# Gallus gallus PDK3, Protein-serine/threonine kinase

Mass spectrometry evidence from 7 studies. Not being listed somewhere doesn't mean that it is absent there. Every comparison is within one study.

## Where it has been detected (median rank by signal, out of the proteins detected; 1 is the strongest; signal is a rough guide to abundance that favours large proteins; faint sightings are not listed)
liver	#1700 of 5300 (1 study)
chondrogenic micromass culture	#2100 of 5900 (1 study)
midbrain	#2800 of 5800 (1 study)
brain	#3200 of 6300 (1 study)
DT40 cells	#3200 of 6100 (1 study)

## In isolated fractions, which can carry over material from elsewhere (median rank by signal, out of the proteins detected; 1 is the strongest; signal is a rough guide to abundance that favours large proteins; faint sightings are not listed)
pectoralis major muscle, sarcoplasmic reticulum	#500 of 1700 (1 study)

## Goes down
chondrogenic micromass cultures from chicken embryonic limb bud chondroprogenitor cells | day 15 vs day 1 of chondrogenic culture | 1.6× (n=3)

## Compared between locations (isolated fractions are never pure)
Gallus gallus embryo cells | migrasomes (trypsin) vs cell body | 2.5× higher (n=2)